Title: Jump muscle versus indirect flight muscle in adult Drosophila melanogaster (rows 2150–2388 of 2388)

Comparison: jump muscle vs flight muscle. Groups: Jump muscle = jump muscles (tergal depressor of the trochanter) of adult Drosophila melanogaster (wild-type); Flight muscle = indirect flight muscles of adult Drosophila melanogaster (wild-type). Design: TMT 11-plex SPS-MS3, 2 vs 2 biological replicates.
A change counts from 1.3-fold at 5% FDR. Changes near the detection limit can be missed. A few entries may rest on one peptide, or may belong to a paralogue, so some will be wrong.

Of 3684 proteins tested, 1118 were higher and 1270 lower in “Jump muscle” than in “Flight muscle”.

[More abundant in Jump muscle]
symbol	accession	name	factor	same direction in
Swip-1	X2J6X1	Swiprosin-1, isoform B	1.3×	2/2
beta-Spec	M9PF16	Spectrin beta chain	1.3×	2/2
zip	A0A0B4JD57	Zipper, isoform F	1.3×	2/2
BBS9	B7YZM8	Uncharacterized protein	1.3×	2/2
Fmr1	A0A0B4K618	Fmr1, isoform G	1.3×	2/2
CCT5	Q7KKI0	T-complex protein 1 subunit epsilon	1.3×	2/2
x16	Q9V3V0	Serine/arginine-rich splicing factor x16	1.3×	2/2
pst-RE	G7H836	TB01296p1	1.3×	2/2
Act88F-RA	B6IDW7	RH70883p	1.3×	2/2
ppk8	Q0KHW3	Pickpocket 8, isoform H	1.3×	2/2
smt3	O97102	Small ubiquitin-related modifier	1.3×	2/2
DIGF-4	Q9VZ25	Uncharacterized protein, isoform A	1.3×	2/2
CG9338	Q9VIH9	UPAR/Ly6 domain-containing protein CG9338	1.3×	2/2
LP06294.5prime	Q9W3W9	LP17136p	1.3×	2/2
Prosbeta4	Q9VJJ0	Proteasome subunit beta	1.3×	2/2
Dmel\CG31704	Q8IPA4	GEO10195p1	1.3×	2/2
Dmel\CG18067	A1ZBU8	Uncharacterized protein, isoform A	1.3×	2/2
Cpr97Eb	Q9VB81	Cuticular protein 97Eb	1.3×	2/2
eIF2B-delta	Q494L6	Translation initiation factor eIF2B subunit delta	1.3×	2/2
hdly	Q8SXY1	Hadley, isoform A	1.3×	2/2
pre-mod(mdg4)-T	A0A0B4JDE0	Pre-mod(Mdg4)-T	1.3×	2/2
Atf3	M9PIP2	Activating transcription factor 3, isoform B	1.3×	2/2
Vps24	Q9VN02	GH14561p	1.3×	2/2
Dmel\CG5973	Q9VM11	HL01515p	1.3×	2/2
dnd	Q9VD64	ADP-ribosylation factor-like protein 3	1.3×	2/2
Vha68-3	Q9VK47	H(+)-transporting two-sector ATPase	1.3×	2/2
Dmel\CG10576	Q9VRP2	Uncharacterized protein, isoform A	1.3×	2/2
bbx	O61348	Bobby sox	1.3×	2/2
Hsp70Ba-RA	C7LA76	LP11008p	1.3×	2/2
Obp99b	D1FYT5	Odorant-binding protein 99b	1.3×	2/2
Rpn9	Q7KMP8	26S proteasome regulatory complex subunit p39A	1.3×	2/2
CG1633	F6J6B9	CG1633	1.3×	2/2
hzg	M9PFN0	Phosphatase Herzog	1.3×	2/2
nAChRalpha6	Q8IPE2	Nicotinic acetylcholine receptor alpha6, isoform C	1.3×	2/2
uzip	A0A0B4LGL6	Unzipped, isoform B	1.3×	2/2
Ago2	A0A1B1LJI2	Argonaute-2	1.3×	2/2
Dmel\CG9775	Q9VN39	RE74585p	1.3×	2/2
Spn88Eb	Q9VFC1	CG6687 protein	1.3×	2/2
eEF1alpha2	A4V3Q6	Elongation factor 1-alpha	1.3×	2/2
Dmel\CG12279	Q9VG33	Sulfurtransferase	1.3×	2/2
MetRS	Q8MRS4	Methionine--tRNA ligase, cytoplasmic	1.3×	2/2
Dmel\CG15715	Q9VUU8	Zinc finger protein 706	1.3×	2/2
Sec31	Q5U0U9	Protein transport protein Sec31A	1.3×	2/2
RpL35-RA	C6SV02	GH20886p	1.3×	2/2
DmTOM1	Q9VSZ1	GH05942p	1.3×	2/2

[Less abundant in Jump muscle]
gene	accession	description	factor	same direction in
Dmel\CG6329	Q7K188	Protein quiver	1.6×	2/2
Dmel\CG11474	Q9W299	Sugar phosphate phosphatase	1.6×	2/2
gzl	Q9VI20	E3 ubiquitin-protein ligase Godzilla	1.6×	2/2
Nt5b	Q9VWV4	5' nucleotidase B, isoform E	1.6×	2/2
frj	Q9VMD5	Membrane-bound acylglycerophosphatidylinositol O-acyltransferase frj	1.6×	2/2
Dmel\CG17698	M9PGA6	calcium/calmodulin-dependent protein kinase	1.6×	2/2
Df31	O16043	Anon1A4	1.6×	2/2
Elp4	Q9VMQ7	Elongator complex protein 4	1.6×	2/2
Dmel\CG7054	Q9VD02	GH14779p	1.6×	2/2
CG7072	Q5U126	GEO11286p1	1.6×	2/2
Jhbp1	Q9VN73	Juvenile hormone binding protein 1	1.6×	2/2
Tmem186	Q059A4	Transmembrane protein 186	1.6×	2/2
Cpr92A	Q4V480	Cuticular protein 92A	1.6×	2/2
Dmel\CG6178	Q9VCC6	Luciferin 4-monooxygenase	1.6×	2/2
Ptpa-RA	D2NUE3	Serine/threonine-protein phosphatase 2A activator	1.5×	2/2
Dmel\CG4783	Q9VDR5	Uncharacterized protein, isoform A	1.5×	2/2
L2HGDH	Q9VJ28	L-2-hydroxyglutarate dehydrogenase, mitochondrial	1.5×	2/2
Dmel\CG6686	Q9VKD8	RE11167p	1.5×	2/2
osy	Q86P18	Oskyddad, isoform A	1.5×	2/2
RpS7	Q8IMI7	40S ribosomal protein S7	1.5×	2/2
Rab8	O18338	LD44762p	1.5×	2/2
sda	Q9VBA3	AT30002p	1.5×	2/2
CG8665	Q6NNU7	10-formyltetrahydrofolate dehydrogenase	1.5×	2/2
Rac2	M9PBU2	Rac2, isoform B	1.5×	2/2
Dmel\CG14153	Q9VTA8	RE35371p	1.5×	2/2
Dmel\CG15210	Q9VZ67	Uncharacterized protein	1.5×	2/2
RpS3	G3M3A2	Ribosomal protein S3, isoform B	1.5×	2/2
Nurf-38-RA	I0DHK6	FI20112p1	1.5×	2/2
D2hgdh	Q7K511	D-2-hydroxyglutarate dehydrogenase, mitochondrial	1.5×	2/2
slo	A0A0B4KGZ3	Slowpoke, isoform U	1.5×	2/2
CG17323-RA	D6W4K8	UDP-glucuronosyltransferase	1.5×	2/2
alpha-Est3	Q24196	Alpha esterase	1.5×	2/2
Dmel\CG17027	Q9VUW4	Inositol-1-monophosphatase	1.5×	2/2
Ehbp1	Q8MR93	SD05215p	1.5×	2/2
Dph6	Q8MRI4	Diphthine--ammonia ligase	1.5×	2/2
Tsp42Ea	Q7K1I4	Tetraspanin	1.5×	2/2
CG8192	Q8T0F0	LD06965p	1.5×	2/2
smid	Q9VS62	Smallminded, isoform A	1.5×	2/2
Dmel\CG17127	Q9VKQ2	Uncharacterized protein, isoform A	1.5×	2/2
Dmel\CG13748	A1Z7L2	IP20435p	1.5×	2/2
Hou	Q9VWS1	Houki	1.5×	2/2
Nup160	X2J9F3	Nucleoporin 160kD, isoform B	1.5×	2/2
Hexo2	Q9W3C4	Beta-hexosaminidase	1.5×	2/2
His2A:CG33859	Q4AB57	Histone H2A	1.5×	2/2
Dmel\CG44194	A0A0B4KFX0	Uncharacterized protein, isoform A	1.5×	2/2
Dmel\CG7675	Q9VE80	Uncharacterized protein, isoform B	1.5×	2/2
CG8600	E1JIE5	Wurmchen 1, isoform B	1.5×	2/2
EG:152A3.3	O46052	EG:152A3.3 protein	1.5×	2/2
T3dh-RA	C0PV71	FI02885p	1.5×	2/2
Dmel\CG7453	Q9VWL3	Uncharacterized protein	1.5×	2/2
Mal-A6	A1Z7F1	Maltase A6, isoform C	1.5×	2/2
Dmel\CG15386	Q9VQ88	Uncharacterized protein	1.5×	2/2
Cdc42	M9NFF8	Cdc42, isoform C	1.5×	2/2
Swim	Q7JWQ7	RE01730p	1.5×	2/2
BcDNA:RE30174	Q9VZZ6	CG16985 protein	1.5×	2/2
ens	M9PE93	Ensconsin, isoform K	1.5×	2/2
AdSL	Q9VEP6	Adenylosuccinate lyase	1.5×	2/2
Dmel\CG43333	Q8IP52	RE16941p	1.5×	2/2
Dmel\CG9344	Q9W2P5	U6 snRNA-associated Sm-like protein LSm6	1.5×	2/2
SH3PX1	Q9NCC3	Sorting nexin	1.5×	2/2
CG17029	Q8MQN7	Inositol-1-monophosphatase	1.5×	2/2
Hmu	Q9VB46	Adipocyte plasma membrane-associated protein Hemomucin	1.5×	2/2
BcDNA:RH66629	Q9VBU4	Peptidyl-prolyl cis-trans isomerase	1.5×	2/2
Pu-RB	C6TP60	RH05939p	1.5×	2/2
Golgin104	Q9VV40	Golgin 104	1.5×	2/2
P4-ATPase	X2JDZ6	Phospholipid-transporting ATPase	1.5×	2/2
CG32686-RB	C6TPB1	AT16096p	1.5×	2/2
Zpr1	Q9W379	Zinc finger protein ZPR1	1.5×	2/2
RpL9	X2JDU0	Ribosomal protein L9, isoform C	1.5×	2/2
BuGZ	X2JED0	Bub3 interacting GLEBS and zinc finger domain protein, isoform G	1.5×	2/2
Pgam5	X2JC94	Phosphoglycerate mutase 5, isoform B	1.4×	2/2
DMG8-chr3R.14.009	A0A0B4K759	Uncharacterized protein	1.4×	2/2
Dmel\CG1440	X2JEJ0	Bleomycin hydrolase	1.4×	2/2
Dmel\CG31195	Q8IN49	MIP05539p	1.4×	2/2
Creld	Q9VPJ0	RE58433p	1.4×	2/2
P5CDh1	Q8T3P0	Multifunctional fusion protein	1.4×	2/2
Mal-A5	Q8T0N3	alpha-glucosidase	1.4×	2/2
shg-RA	C9QP08	MIP14557p	1.4×	2/2
Syn	E2QCZ0	Synapsin, isoform E	1.4×	2/2
ImpL1	Q24329	Ecdysone-inducible membrane	1.4×	2/2
Dmel\CG14721	A0A0B4KFS3	Thiamine pyrophosphokinase 1	1.4×	2/2
Dmel\CG4658	Q9VL57	RE10231p	1.4×	2/2
CG8831	A2RVF6	IP16983p	1.4×	2/2
A0A1B2AJ64	A0A1B2AJ64	GEO10165p1	1.4×	2/2
CG12156	F6J915	CG12156	1.4×	2/2
Spn100A	Q7K1P6	LP03106p	1.4×	2/2
CG9114	C5I7S3	Uncharacterized protein	1.4×	2/2
CG32694-RB	E6PBX6	GH07187p	1.4×	2/2
Obp83g	Q8MZ07	GEO07581p1	1.4×	2/2
Inx3	A0A0B4LHT3	Innexin	1.4×	2/2
tobi	Q9VBR6	RE74917p	1.4×	2/2
SP22	Q9I7V4	MIP24941p	1.4×	2/2
Dmel\CG12560	X2JDI9	Uncharacterized protein, isoform C	1.4×	2/2
Kank	A1Z9W7	Kank, isoform B	1.4×	2/2
Ance-4-RA	E1NZB7	Angiotensin-converting enzyme	1.4×	2/2
EG:125H10.1	O76874	SD17974p	1.4×	2/2
Cyp9f3	A0A2U8U1P3	Cytochrome P450 9f3	1.4×	2/2
Dmel\CG17715	M9NFF0	Uncharacterized protein, isoform H	1.4×	2/2
Dmel\CG5188	Q9VKV9	Methionine aminopeptidase	1.4×	2/2
Ugt302C1	Q9VGT3	GM04645p	1.4×	2/2
BG:DS06874.7	Q7KT81	Uncharacterized protein	1.4×	2/2
Cpr51A	Q7JZW0	Cuticular protein 51A	1.4×	2/2
Tsp74F	Q7JZI2	Tetraspanin	1.4×	2/2
Dmel\CG5446	M9PBA6	Heat shock factor-binding protein 1	1.4×	2/2
Dmel\CG13994	Q9VMI2	E3 ubiquitin-protein ligase PPP1R11	1.4×	2/2
Hyccin	Q7K1C5	GH21176p	1.4×	2/2
lva	X2JAF1	Lava lamp, isoform D	1.4×	2/2
152078_at	Q9VMC6	glutaryl-CoA dehydrogenase (ETF)	1.4×	2/2
CG1647	A9UNA9	LD48053p	1.4×	2/2
PHGPx	Q9VZQ8	Glutathione peroxidase	1.4×	2/2
Dmel\CG42813	Q9VB64	Uridine diphosphate glucose pyrophosphatase NUDT14	1.4×	2/2
Nepl15	Q9VCU1	FI07649p	1.4×	2/2
Cpr49Ac	Q960H8	Cuticular protein 49Ac, isoform A	1.4×	2/2
CG4712	Q6NQX1	AT28627p	1.4×	2/2
Lmpt	M9MRX0	Limpet, isoform J	1.4×	2/2
jar	A0A0B4KGX1	Jaguar, isoform L	1.4×	2/2
FASN2	Q9VQL6	Fatty acid synthase 2, isoform A	1.4×	2/2
ScpX	Q24506	Sterol carrier protein x	1.4×	2/2
Mcr	Q9VLT3	LD23292p	1.4×	2/2
CG8607	Q8SZ27	RE21901p	1.4×	2/2
Q9TNT1	Q9TNT1	Myosin heavy chain	1.4×	2/2
BcDNA:RE44624	Q8MYY7	RE44624p	1.4×	2/2
BcDNA:LP03131	Q9VLR3	Cytidine deaminase	1.4×	2/2
polyprotein	O76925	Polyprotein	1.4×	2/2
Tango11	E2QCK0	Transport and golgi organization 11, isoform B	1.4×	2/2
eIF5B-RB	R4TCQ6	Eukaryotic translation initiation factor 5B	1.4×	2/2
Sord1	O97479	Sorbitol dehydrogenase	1.4×	2/2
Dmel\CG32278	Q9VZU0	GH26392p	1.4×	2/2
Fs(2)Ket	M9NDC3	Female sterile (2) ketel, isoform B	1.4×	2/2
Dmel\CG4752	Q9W247	FI03324p	1.4×	2/2
hoe1	Q9Y163	BcDNA.GH02636	1.4×	2/2
NUCB1	Q7KQC2	Calcium binding EF-hand protein	1.4×	2/2
fon	Q9VIX7	Fondue, isoform B	1.4×	2/2
Cyp9f2	Q5IF92	Cyp9f2	1.4×	2/2
l(2)gl	M9NCX1	Lethal (2) giant larvae, isoform G	1.4×	2/2
CG11414	Q8IGT4	RING-type E3 ubiquitin transferase	1.4×	2/2
Pglym78	A5XD83	Phosphoglycerate mutase	1.4×	2/2
Gss2	Q86B44	Glutathione synthetase	1.4×	2/2
Ccs	Q9BLY4	Superoxide dismutase	1.4×	2/2
yellow-f	A0A0B4KHA3	Yellow-f, isoform B	1.4×	2/2
CG12772	F6J4P6	CG12772	1.4×	2/2
RpS16	A0A0B4LG52	Small ribosomal subunit protein uS9	1.4×	2/2
GstO3	Q9VSL2	Glutathione S transferase O3	1.4×	2/2
RpS14b	X2JCX8	GEO12513p1	1.4×	2/2
Dmel\CG4390	Q9VDP9	S-formylglutathione hydrolase	1.4×	2/2
Pi4KIIalpha	Q9VND3	Phosphatidylinositol 4-kinase type 2	1.4×	2/2
Dmel\CG12171	Q9VNF3	RE01652p	1.4×	2/2
Or42b	E2E4P8	Odorant receptor	1.4×	2/2
Had1	Q9VXI1	L-gulonate 3-dehydrogenase	1.4×	2/2
Dmel\CG17121	Q9VCR9	RH48101p	1.3×	2/2
Tango1	X2J786	Transport and golgi organization 1, isoform D	1.3×	2/2
G6pd	P12646	Glucose-6-phosphate 1-dehydrogenase	1.3×	2/2
CG10512	Q961U7	GH06154p	1.3×	2/2
A0A1B2AL12	A0A1B2AL12	GEO11434p1	1.3×	2/2
DnaJ-1	Q86DS7	DNAJ-1	1.3×	2/2
mey	Q9V9X1	Morpheyus, isoform A	1.3×	2/2
Dmel\CG7611	E1JHX5	Uncharacterized protein, isoform B	1.3×	2/2
CG31303	E1JIL1	Uncharacterized protein, isoform D	1.3×	2/2
CG16804	Q7K2V9	Mevalonate kinase	1.3×	2/2
CkIIbeta	M9PHA6	Casein kinase II beta subunit, isoform K	1.3×	2/2
Cpr73D	Q9VVC3	Cuticular protein 73D, isoform B	1.3×	2/2
Rab6	X2J5T3	Rab6, isoform B	1.3×	2/2
Cda5	A8DYS5	Chitin deacetylase-like 5, isoform J	1.3×	2/2
CD98hc	Q8SYR7	alpha-glucosidase	1.3×	2/2
Dmel\CG34260	M9PFS9	MD-2-related lipid-recognition domain-containing protein	1.3×	2/2
Gfat2	Q9VAW3	glutamine--fructose-6-phosphate transaminase (isomerizing)	1.3×	2/2
Prp19	Q7KLW9	Pre-mRNA-processing factor 19	1.3×	2/2
BcDNA:RE33866	Q0E8X8	ATP synthase F1 subunit epsilon	1.3×	2/2
Fdx1	M9MRX8	Ferredoxin 1, isoform B	1.3×	2/2
Src42A-RB	B5X0J6	Tyrosine-protein kinase	1.3×	2/2
Svil	X2JAM4	Supervillin, isoform AE	1.3×	2/2
Dmel\CG6726	Q9VCR2	N-acyl-aliphatic-L-amino acid amidohydrolase	1.3×	2/2
Q29QY4	Q29QY4	Alcohol dehydrogenase	1.3×	2/2
CG9332	X2J9A5	Glyoxylate reductase/hydroxypyruvate reductase	1.3×	2/2
Dmel\CG6984	Q7K1C3	Enoyl-CoA hydratase domain-containing protein 3, mitochondrial	1.3×	2/2
Dmel\CG2004	Q9W3C3	LD10016p	1.3×	2/2
Dmel\CG4849	Q9VAX8	116 kDa U5 small nuclear ribonucleoprotein component	1.3×	2/2
bun	X2J847	Bunched, isoform P	1.3×	2/2
bel-RB	A0A0H4XWW0	RNA helicase	1.3×	2/2
Dmel\CG4593	Q9W3T2	Coiled-coil domain-containing protein 25	1.3×	2/2
Adh	A0A077HCQ5	Alcohol dehydrogenase	1.3×	2/2
uex	A0A0B7P9G0	Unextended protein	1.3×	2/2
cold	Q9VPR7	UPAR/Ly6 domain-containing protein cold	1.3×	2/2
lost	Q8IGE9	RH35990p	1.3×	2/2
Sgsh	Q9VE24	N-sulfoglucosamine sulfohydrolase	1.3×	2/2
HisRS	Q9VWT1	histidine--tRNA ligase	1.3×	2/2
C7LA95	C7LA95	FI05817p	1.3×	2/2
Dmel\CG5126	Q9VPY7	LD42035p	1.3×	2/2
GlyRS	Q9VUK8	Glycine--tRNA ligase	1.3×	2/2
Sar1	Q9VD29	small monomeric GTPase	1.3×	2/2
Dmel\CG6028	Q95SI7	GH23390p	1.3×	2/2
CG17683-RC	E8NHB7	RE10877p	1.3×	2/2
Dmel\CG10467	Q9VRU1	Aldose 1-epimerase	1.3×	2/2
Dmel\CG3961	M9PCX4	Long-chain-fatty-acid--CoA ligase	1.3×	2/2